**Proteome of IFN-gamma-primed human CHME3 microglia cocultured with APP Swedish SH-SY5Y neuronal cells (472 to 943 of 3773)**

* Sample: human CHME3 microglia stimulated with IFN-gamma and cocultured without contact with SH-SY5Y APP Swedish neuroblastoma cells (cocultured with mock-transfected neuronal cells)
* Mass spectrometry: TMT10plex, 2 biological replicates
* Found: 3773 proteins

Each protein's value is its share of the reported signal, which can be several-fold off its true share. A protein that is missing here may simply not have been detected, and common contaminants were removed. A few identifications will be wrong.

| Rank | Symbol | Accession | Share (ppm) |
| --- | --- | --- | --- |
| 472 | CPSF6 | Q16630 | 510 |
| 473 | GFM1 | Q96RP9 | 510 |
| 474 | KIF5B | P33176 | 510 |
| 475 | HINT1 | P49773 | 500 |
| 476 | IGF2BP2 | F8W930 | 500 |
| 477 | NUP88 | J3KMX1 | 500 |
| 478 | HARS1 | P12081 | 500 |
| 479 | PRPF19 | Q9UMS4 | 500 |
| 480 | RRP12 | Q5JTH9 | 500 |
| 481 | PSMC6 | A0A087X2I1 | 500 |
| 482 | GSS | P48637 | 500 |
| 483 | LASP1 | Q14847 | 500 |
| 484 | RO60 | P10155 | 500 |
| 485 | GFPT1 | Q06210 | 500 |
| 486 | WASF2 | Q9Y6W5 | 500 |
| 487 | DLGAP5 | Q15398 | 500 |
| 488 | USO1 | O60763 | 500 |
| 489 | DKC1 | O60832 | 490 |
| 490 | VPS35 | Q96QK1 | 490 |
| 491 | GMPS | P49915 | 490 |
| 492 | COL1A1 | P02452 | 490 |
| 493 | SBDS | A0A087X020 | 490 |
| 494 | FEN1 | P39748 | 490 |
| 495 | HNRNPUL2 | Q1KMD3 | 490 |
| 496 | XRCC6 | P12956 | 490 |
| 497 | NSFL1C | Q9UNZ2 | 490 |
| 498 | SRSF1 | J3KTL2 | 490 |
| 499 | PHLDB1 | Q86UU1 | 490 |
| 500 | HNRNPR | O43390 | 490 |
| 501 | BZW1 | Q7L1Q6 | 490 |
| 502 | CNBP | P62633 | 490 |
| 503 | HGS | O14964 | 490 |
| 504 | NASP | P49321 | 490 |
| 505 | ACTC1 | P68032 | 490 |
| 506 | HDGFL2 | Q7Z4V5 | 490 |
| 507 | SUCLA2 | Q9P2R7 | 490 |
| 508 | MACROH2A2 | Q9P0M6 | 480 |
| 509 | UGDH | O60701 | 480 |
| 510 | SMARCA1 | A0A0A0MRP6 | 480 |
| 511 | CAPNS1 | A0A075B7C0 | 480 |
| 512 | NUP98 | P52948 | 480 |
| 513 | CD151 | P48509 | 480 |
| 514 | BTF3 | P20290 | 480 |
| 515 | PSMD3 | O43242 | 480 |
| 516 | SF3A3 | Q12874 | 480 |
| 517 | CNPY2 | F8VXJ7 | 480 |
| 518 | NIT2 | Q9NQR4 | 480 |
| 519 | TNPO1 | Q92973 | 480 |
| 520 | RNF40 | H3BP71 | 480 |
| 521 | IPO9 | Q96P70 | 480 |
| 522 | HTATSF1 | O43719 | 480 |
| 523 | ARHGAP1 | Q07960 | 480 |
| 524 | RABEP1 | Q15276 | 470 |
| 525 | NEDD8 | Q15843 | 470 |
| 526 | IFNG | P01579 | 470 |
| 527 | GSR | P00390 | 470 |
| 528 | CUL4B | K4DI93 | 470 |
| 529 | PCNA | P12004 | 470 |
| 530 | AMPD2 | H0Y360 | 470 |
| 531 | YARS1 | P54577 | 470 |
| 532 | TPP2 | P29144 | 470 |
| 533 | DDX18 | Q9NVP1 | 470 |
| 534 | DEK | P35659 | 470 |
| 535 | KIAA1524 | A0A087X211 | 470 |
| 536 | AFG3L2 | Q9Y4W6 | 470 |
| 537 | GLOD4 | F6TLX2 | 470 |
| 538 | AP1G1 | O43747 | 470 |
| 539 | DNAJC9 | Q8WXX5 | 460 |
| 540 | RBM25 | P49756 | 460 |
| 541 | SMARCA5 | O60264 | 460 |
| 542 | USP9X | Q93008 | 460 |
| 543 | COPB2 | P35606 | 460 |
| 544 | DLD | E9PEX6 | 460 |
| 545 | PTPN11 | Q06124 | 460 |
| 546 | COPB1 | P53618 | 460 |
| 547 | TJP2 | Q9UDY2 | 460 |
| 548 | SAMHD1 | Q9Y3Z3 | 460 |
| 549 | SYNCRIP | O60506 | 460 |
| 550 | RPL17 | A0A087WXM6 | 460 |
| 551 | RPL31 | P62899 | 460 |
| 552 | GSTM3 | P21266 | 460 |
| 553 | ECH1 | Q13011 | 460 |
| 554 | IGF2BP3 | O00425 | 460 |
| 555 | RFC5 | P40937 | 460 |
| 556 | RTCB | Q9Y3I0 | 460 |
| 557 | CDC5L | Q99459 | 460 |
| 558 | AHSA1 | O95433 | 460 |
| 559 | IDE | P14735 | 460 |
| 560 | PTK7 | Q13308 | 460 |
| 561 | THUMPD1 | Q9NXG2 | 450 |
| 562 | SLK | Q9H2G2 | 450 |
| 563 | CLIP1 | P30622 | 450 |
| 564 | SCRIB | A0A0G2JNZ2 | 450 |
| 565 | RUVBL1 | Q9Y265 | 450 |
| 566 | NUP210 | Q8TEM1 | 450 |
| 567 | ZNF185 | O15231 | 450 |
| 568 | CORO1C | Q9ULV4 | 450 |
| 569 | SH3BGRL | O75368 | 450 |
| 570 | COPG1 | Q9Y678 | 440 |
| 571 | C4B_2 | A0A0G2JL54 | 440 |
| 572 | TOMM34 | Q15785 | 440 |
| 573 | AAR2 | A2A2Q9 | 440 |
| 574 | SUPT6H | Q7KZ85 | 440 |
| 575 | SWAP70 | Q9UH65 | 440 |
| 576 | NAP1L1 | F5H4R6 | 440 |
| 577 | DPYSL2 | Q16555 | 440 |
| 578 | UPF1 | Q92900 | 440 |
| 579 | ETFA | P13804 | 440 |
| 580 | TALDO1 | P37837 | 440 |
| 581 | PGM3 | O95394 | 440 |
| 582 | SNRPB2 | P08579 | 440 |
| 583 | CTNND1 | C9JZR2 | 440 |
| 584 | MCMBP | Q9BTE3 | 440 |
| 585 | EMD | P50402 | 430 |
| 586 | PHGDH | O43175 | 430 |
| 587 | XAB2 | Q9HCS7 | 430 |
| 588 | FRYL | O94915 | 430 |
| 589 | VBP1 | P61758 | 430 |
| 590 | HDGF | P51858 | 430 |
| 591 | CCN2 | P29279 | 430 |
| 592 | RSU1 | Q15404 | 430 |
| 593 | RPL35A | C9K025 | 430 |
| 594 | PNO1 | Q9NRX1 | 430 |
| 595 | PFDN1 | O60925 | 430 |
| 596 | B2M | P61769 | 430 |
| 597 | RRM1 | P23921 | 430 |
| 598 | HLTF | A0A0C4DGA6 | 430 |
| 599 | NPEPPS | E9PLK3 | 430 |
| 600 | BICD2 | Q8TD16 | 430 |
| 601 | RBM14 | Q96PK6 | 430 |
| 602 | DDOST | A0A0C4DGS1 | 430 |
| 603 | ATXN2L | Q8WWM7 | 430 |
| 604 | FAM120A | Q9NZB2 | 430 |
| 605 | STT3B | Q8TCJ2 | 420 |
| 606 | ARPC4 | F8WCF6 | 420 |
| 607 | XPO1 | O14980 | 420 |
| 608 | NNMT | P40261 | 420 |
| 609 | XPO5 | Q9HAV4 | 420 |
| 610 | SRPRB | Q9Y5M8 | 420 |
| 611 | UBE2M | P61081 | 420 |
| 612 | TRA2A | Q13595 | 420 |
| 613 | TP53BP1 | A6NNK5 | 420 |
| 614 | EIF3I | Q13347 | 420 |
| 615 | ADSL | A0A0A6YY92 | 420 |
| 616 | SCPEP1 | Q9HB40 | 420 |
| 617 | MYO1B | E9PDF6 | 420 |
| 618 | TSR1 | Q2NL82 | 420 |
| 619 | UTP20 | O75691 | 420 |
| 620 | NELFB | Q8WX92 | 420 |
| 621 | ZC3H18 | E7ERS3 | 420 |
| 622 | ACADM | B7Z9I1 | 420 |
| 623 | PDCD11 | Q14690 | 420 |
| 624 | PSMA3 | P25788 | 420 |
| 625 | NCSTN | Q92542 | 420 |
| 626 | C11orf58 | E9PM92 | 420 |
| 627 | PSME2 | H0YM70 | 420 |
| 628 | GNL2 | Q13823 | 420 |
| 629 | SRRM2 | Q9UQ35 | 410 |
| 630 | SSR4 | P51571 | 410 |
| 631 | DYNC1I2 | Q13409 | 410 |
| 632 | PLXNB2 | O15031 | 410 |
| 633 | ARFGAP2 | G5E9L0 | 410 |
| 634 | VAPB | O95292 | 410 |
| 635 | OAS3 | Q9Y6K5 | 410 |
| 636 | ARHGDIA | J3KTF8 | 410 |
| 637 | PDS5A | Q29RF7 | 410 |
| 638 | DIAPH1 | A0A0G2JH68 | 410 |
| 639 | RTF1 | Q92541 | 410 |
| 640 | NNT | Q13423 | 410 |
| 641 | EIF2S2 | P20042 | 410 |
| 642 | CAPZB | P47756 | 410 |
| 643 | CHERP | J3QK89 | 410 |
| 644 | TMSB10 | P63313 | 400 |
| 645 | PTBP1 | A6NLN1 | 400 |
| 646 | HNRNPAB | Q99729 | 400 |
| 647 | RANGAP1 | P46060 | 400 |
| 648 | ABCB1 | P08183 | 400 |
| 649 | NDC80 | O14777 | 400 |
| 650 | SMS | P52788 | 400 |
| 651 | SF3B1 | O75533 | 400 |
| 652 | ST13 | P50502 | 400 |
| 653 | SEC61B | P60468 | 400 |
| 654 | TIPRL | O75663 | 400 |
| 655 | EIF4H | Q15056 | 400 |
| 656 | FABP5 | Q01469 | 400 |
| 657 | PDCD10 | C9J5C3 | 400 |
| 658 | SNAP25 | P60880 | 400 |
| 659 | TBRG4 | Q969Z0 | 400 |
| 660 | PLOD3 | O60568 | 400 |
| 661 | PLCB4 | Q15147 | 400 |
| 662 | ACAP2 | Q15057 | 400 |
| 663 | PSMB3 | A0A087WUL2 | 400 |
| 664 | SRP68 | Q9UHB9 | 400 |
| 665 | SRSF2 | J3KP15 | 400 |
| 666 | LRP1 | Q07954 | 400 |
| 667 | SDHA | P31040 | 400 |
| 668 | YWHAH | Q04917 | 400 |
| 669 | NANS | Q9NR45 | 390 |
| 670 | ADK | P55263 | 390 |
| 671 | SLC25A6 | P12236 | 390 |
| 672 | YWHAQ | P27348 | 390 |
| 673 | PSMD8 | P48556 | 390 |
| 674 | UMPS | P11172 | 390 |
| 675 | SUCLG2 | E9PDQ8 | 390 |
| 676 | LUC7L2 | Q9Y383 | 390 |
| 677 | FKBP5 | Q13451 | 390 |
| 678 | TMED2 | F5GX39 | 390 |
| 679 | SLTM | Q9NWH9 | 390 |
| 680 | TXNRD1 | E9PIR7 | 390 |
| 681 | RDX | P35241 | 390 |
| 682 | TMEM109 | Q9BVC6 | 390 |
| 683 | NAP1L4 | C9J6D1 | 390 |
| 684 | FLOT1 | A0A140T9R1 | 390 |
| 685 | DLG1 | A0A0C4DFT3 | 390 |
| 686 | S100A11 | P31949 | 390 |
| 687 | CORO1B | Q9BR76 | 390 |
| 688 | SMARCA4 | P51532 | 390 |
| 689 | EFTUD2 | Q15029 | 390 |
| 690 | CPSF1 | Q10570 | 390 |
| 691 | SAMM50 | Q9Y512 | 390 |
| 692 | COTL1 | Q14019 | 390 |
| 693 | LTV1 | Q96GA3 | 390 |
| 694 | HNRNPUL1 | A0A0A0MRA5 | 380 |
| 695 | PSPH | C9JBI3 | 380 |
| 696 | PBDC1 | Q9BVG4 | 380 |
| 697 | ENAH | A0A0U1RRM6 | 380 |
| 698 | COX4I1 | P13073 | 380 |
| 699 | ADH5 | P11766 | 380 |
| 700 | MAP1S | Q66K74 | 380 |
| 701 | PTGES3 | Q15185 | 380 |
| 702 | RBM12 | Q9NTZ6 | 380 |
| 703 | LANCL1 | E9PHS0 | 380 |
| 704 | NOP14 | E9PFK5 | 380 |
| 705 | CNP | P09543 | 380 |
| 706 | SRP19 | A0A087WYR0 | 380 |
| 707 | ERP29 | P30040 | 380 |
| 708 | PSMA4 | P25789 | 380 |
| 709 | CDK11B | A0A0D9SEI3 | 380 |
| 710 | DLST | P36957 | 380 |
| 711 | RNF20 | Q5VTR2 | 380 |
| 712 | POLD1 | M0R2B7 | 380 |
| 713 | CRMP1 | E9PD68 | 380 |
| 714 | ARPC1B | O15143 | 380 |
| 715 | KRR1 | Q13601 | 380 |
| 716 | RAB10 | P61026 | 380 |
| 717 | CCDC47 | Q96A33 | 380 |
| 718 | CTPS1 | P17812 | 380 |
| 719 | XRN2 | Q9H0D6 | 380 |
| 720 | U2SURP | E7ET15 | 380 |
| 721 | HMGN2 | P05204 | 380 |
| 722 | DDX27 | Q96GQ7 | 380 |
| 723 | FLII | Q13045 | 380 |
| 724 | SURF6 | O75683 | 380 |
| 725 | PFKL | P17858 | 370 |
| 726 | TRAP1 | Q12931 | 370 |
| 727 | THOC2 | A0A0C4DG98 | 370 |
| 728 | ACTR1A | P61163 | 370 |
| 729 | PCYOX1 | Q9UHG3 | 370 |
| 730 | FAF2 | Q96CS3 | 370 |
| 731 | PDAP1 | Q13442 | 370 |
| 732 | WDR43 | Q15061 | 370 |
| 733 | YKT6 | O15498 | 370 |
| 734 | EIF4A3 | P38919 | 370 |
| 735 | NES | P48681 | 370 |
| 736 | LRRC47 | Q8N1G4 | 370 |
| 737 | PHF5A | Q7RTV0 | 370 |
| 738 | PTGFRN | Q9P2B2 | 370 |
| 739 | CIT | O14578 | 370 |
| 740 | RPL35 | P42766 | 370 |
| 741 | CLTA | P09496 | 370 |
| 742 | DDX42 | A0A0A0MSJ0 | 370 |
| 743 | SEC24C | P53992 | 370 |
| 744 | CARS1 | P49589 | 370 |
| 745 | RPSA | A0A0C4DG17 | 370 |
| 746 | IFI16 | Q16666 | 370 |
| 747 | ACO2 | A2A274 | 360 |
| 748 | PGAM5 | Q96HS1 | 360 |
| 749 | GSPT1 | P15170 | 360 |
| 750 | HM13 | Q8TCT9 | 360 |
| 751 | ANXA4 | P09525 | 360 |
| 752 | CAVIN1 | Q6NZI2 | 360 |
| 753 | P4HA2 | O15460 | 360 |
| 754 | MAPRE1 | Q15691 | 360 |
| 755 | PSMD13 | Q9UNM6 | 360 |
| 756 | NUP107 | P57740 | 360 |
| 757 | KDM3B | Q7LBC6 | 360 |
| 758 | TSNAX | Q99598 | 360 |
| 759 | DDX52 | Q9Y2R4 | 360 |
| 760 | CAPN2 | P17655 | 360 |
| 761 | GPKOW | Q92917 | 360 |
| 762 | OCRL | Q01968 | 360 |
| 763 | OXCT1 | P55809 | 360 |
| 764 | STRAP | Q9Y3F4 | 350 |
| 765 | EIF5B | A0A087WUT6 | 350 |
| 766 | RRP9 | O43818 | 350 |
| 767 | PRRC2C | E7EPN9 | 350 |
| 768 | BUB3 | J3QT28 | 350 |
| 769 | MCM2 | P49736 | 350 |
| 770 | XPNPEP1 | Q9NQW7 | 350 |
| 771 | EIF3D | O15371 | 350 |
| 772 | RPL37 | P61927 | 350 |
| 773 | RIF1 | Q5UIP0 | 350 |
| 774 | MRC2 | Q9UBG0 | 350 |
| 775 | SSRP1 | Q08945 | 350 |
| 776 | HP1BP3 | Q5SSJ5 | 350 |
| 777 | ARGLU1 | Q9NWB6 | 350 |
| 778 | TMTC3 | Q6ZXV5 | 350 |
| 779 | PLIN3 | O60664 | 350 |
| 780 | TUBGCP2 | F2Z2B9 | 350 |
| 781 | NCBP3 | Q53F19 | 350 |
| 782 | CEP170 | Q5SW79 | 350 |
| 783 | MRPL11 | Q9Y3B7 | 350 |
| 784 | SUPT5H | O00267 | 350 |
| 785 | AGPS | O00116 | 350 |
| 786 | CUL3 | Q13618 | 350 |
| 787 | GDI1 | P31150 | 350 |
| 788 | SRSF9 | Q13242 | 350 |
| 789 | DIABLO | Q9NR28 | 350 |
| 790 | CDC73 | Q6P1J9 | 340 |
| 791 | CTNNB1 | B4DGU4 | 340 |
| 792 | RPS8 | P62241 | 340 |
| 793 | SAP18 | O00422 | 340 |
| 794 | TXNDC17 | Q9BRA2 | 340 |
| 795 | POLR2A | A0A0C4DGZ0 | 340 |
| 796 | RPL32 | D3YTB1 | 340 |
| 797 | H1-10 | Q92522 | 340 |
| 798 | ATAD3A | Q9NVI7 | 340 |
| 799 | NDUFS7 | F5GXJ1 | 340 |
| 800 | RPS2 | H0YEN5 | 340 |
| 801 | LONP1 | K7EKE6 | 340 |
| 802 | COMT | P21964 | 340 |
| 803 | SUGT1 | Q9Y2Z0 | 340 |
| 804 | AIMP1 | Q12904 | 340 |
| 805 | MRPS15 | P82914 | 340 |
| 806 | KIF4A | O95239 | 340 |
| 807 | AKR1A1 | P14550 | 340 |
| 808 | GBA | A0A0G2JLB3 | 340 |
| 809 | PARP14 | Q460N5 | 340 |
| 810 | QARS1 | P47897 | 340 |
| 811 | EIF5 | P55010 | 340 |
| 812 | FXR1 | P51114 | 340 |
| 813 | EIF3H | A0A087WZK9 | 340 |
| 814 | PRPF3 | O43395 | 340 |
| 815 | RFC4 | C9JZI1 | 340 |
| 816 | ILKAP | Q9H0C8 | 340 |
| 817 | SCFD1 | Q8WVM8 | 340 |
| 818 | PFKP | Q01813 | 330 |
| 819 | SLFN11 | Q7Z7L1 | 330 |
| 820 | GTF3C1 | Q12789 | 330 |
| 821 | IRGQ | Q8WZA9 | 330 |
| 822 | EIF1AX | P47813 | 330 |
| 823 | STAT3 | G8JLH9 | 330 |
| 824 | CAB39 | A0A087X0K1 | 330 |
| 825 | GEMIN4 | I3L2C7 | 330 |
| 826 | KIF21A | Q7Z4S6 | 330 |
| 827 | RBM3 | P98179 | 330 |
| 828 | CENPF | P49454 | 330 |
| 829 | PSMD7 | P51665 | 330 |
| 830 | KPNA2 | P52292 | 330 |
| 831 | CD2AP | Q9Y5K6 | 330 |
| 832 | DPP3 | G3V180 | 330 |
| 833 | QDPR | P09417 | 320 |
| 834 | UCHL3 | A0A087WTB8 | 320 |
| 835 | RPL10 | P27635 | 320 |
| 836 | GOLGA4 | H0Y6I0 | 320 |
| 837 | HLA-A | P04439 | 320 |
| 838 | FANCI | Q9NVI1 | 320 |
| 839 | HNRNPL | P14866 | 320 |
| 840 | NHERF1 | O14745 | 320 |
| 841 | ARFGAP3 | Q9NP61 | 320 |
| 842 | ZPR1 | O75312 | 320 |
| 843 | IARS | A0A0A0MSX9 | 320 |
| 844 | SMTN | P53814 | 320 |
| 845 | PSMC5 | P62195 | 320 |
| 846 | ARPC1A | Q92747 | 320 |
| 847 | CELF1 | G5EA30 | 320 |
| 848 | ARHGEF7 | Q14155 | 320 |
| 849 | GOLGB1 | Q14789 | 320 |
| 850 | LLGL1 | A0A087WW77 | 320 |
| 851 | LUC7L3 | J3KPP4 | 320 |
| 852 | PITRM1 | Q5JRX3 | 320 |
| 853 | OLA1 | J3KQ32 | 320 |
| 854 | PRKACA | P17612 | 320 |
| 855 | NAA15 | Q9BXJ9 | 320 |
| 856 | ABCF3 | Q9NUQ8 | 320 |
| 857 | CARM1 | Q86X55 | 320 |
| 858 | PRKAR2A | P13861 | 320 |
| 859 | EDC4 | Q6P2E9 | 320 |
| 860 | REEP5 | Q00765 | 320 |
| 861 | ROCK1 | Q13464 | 320 |
| 862 | RSF1 | Q96T23 | 320 |
| 863 | IK | Q13123 | 320 |
| 864 | LGALS1 | P09382 | 320 |
| 865 | EIF3B | P55884 | 310 |
| 866 | UBA6 | A0AVT1 | 310 |
| 867 | APEH | C9JIF9 | 310 |
| 868 | SF3A1 | Q15459 | 310 |
| 869 | ZFR | Q96KR1 | 310 |
| 870 | RRP1 | P56182 | 310 |
| 871 | PRPF31 | E7EVX8 | 310 |
| 872 | IPO11 | F8WDV0 | 310 |
| 873 | COPS4 | D6RD63 | 310 |
| 874 | FN1 | P02751 | 310 |
| 875 | PSMB2 | P49721 | 310 |
| 876 | PPP4R1 | Q8TF05 | 310 |
| 877 | FUS | H3BPE7 | 310 |
| 878 | GGCT | O75223 | 310 |
| 879 | SEC62 | F8WF48 | 310 |
| 880 | RPL27 | P61353 | 310 |
| 881 | SAFB2 | Q14151 | 310 |
| 882 | DNAJA1 | P31689 | 310 |
| 883 | HEXB | P07686 | 310 |
| 884 | ATRX | P46100 | 310 |
| 885 | UBAP2L | F8W726 | 310 |
| 886 | TSN | E9PGT1 | 310 |
| 887 | DARS2 | Q6PI48 | 310 |
| 888 | GBF1 | Q92538 | 310 |
| 889 | MRE11 | P49959 | 310 |
| 890 | LYAR | Q9NX58 | 310 |
| 891 | SPART | Q8N0X7 | 310 |
| 892 | SART1 | O43290 | 310 |
| 893 | PRDX3 | P30048 | 310 |
| 894 | ATL2 | Q8NHH9 | 310 |
| 895 | CYRIB | Q9NUQ9 | 310 |
| 896 | QKI | Q96PU8 | 310 |
| 897 | PRPSAP2 | O60256 | 310 |
| 898 | USP7 | Q93009 | 310 |
| 899 | RPS28 | P62857 | 310 |
| 900 | SMU1 | Q2TAY7 | 310 |
| 901 | MRPL46 | Q9H2W6 | 310 |
| 902 | DHX29 | A0A087WYN9 | 300 |
| 903 | RPS23 | D6RD47 | 300 |
| 904 | RPL30 | P62888 | 300 |
| 905 | SLC7A5 | Q01650 | 300 |
| 906 | MTHFD1L | B7ZM99 | 300 |
| 907 | RSL1D1 | J3QSV6 | 300 |
| 908 | SF3B6 | Q9Y3B4 | 300 |
| 909 | GRHPR | Q9UBQ7 | 300 |
| 910 | MRPS27 | G5EA06 | 300 |
| 911 | RFC2 | P35250 | 300 |
| 912 | CNOT3 | O75175 | 300 |
| 913 | LMAN1 | P49257 | 300 |
| 914 | DFFA | O00273 | 300 |
| 915 | SEPT7 | E7EPK1 | 300 |
| 916 | TPBG | Q13641 | 300 |
| 917 | NCAPG | Q9BPX3 | 300 |
| 918 | GTF3C4 | Q9UKN8 | 300 |
| 919 | S100A10 | P60903 | 300 |
| 920 | EPHA2 | P29317 | 300 |
| 921 | NUP155 | E9PF10 | 300 |
| 922 | ACSL3 | O95573 | 300 |
| 923 | PDS5B | Q9NTI5 | 300 |
| 924 | SRP72 | O76094 | 300 |
| 925 | FBL | M0QXL5 | 300 |
| 926 | HBS1L | Q9Y450 | 300 |
| 927 | IDH3A | H0YL72 | 300 |
| 928 | EVPL | K7EKI0 | 290 |
| 929 | EEA1 | Q15075 | 290 |
| 930 | LARP4B | Q92615 | 290 |
| 931 | FAM50A | Q14320 | 290 |
| 932 | NKRF | O15226 | 290 |
| 933 | C19orf53 | Q9UNZ5 | 290 |
| 934 | MIA3 | Q5JRA6 | 290 |
| 935 | PARVA | Q9NVD7 | 290 |
| 936 | PSMC3 | E9PM69 | 290 |
| 937 | CPNE3 | O75131 | 290 |
| 938 | TP53 | A0A0U1RQC9 | 290 |
| 939 | DDX39B | A0A0G2JJZ9 | 290 |
| 940 | PITPNA | F5GWE5 | 290 |
| 941 | MANF | A8K878 | 290 |
| 942 | ERC1 | G8JLD3 | 290 |
| 943 | DUT | A0A0C4DGL3 | 290 |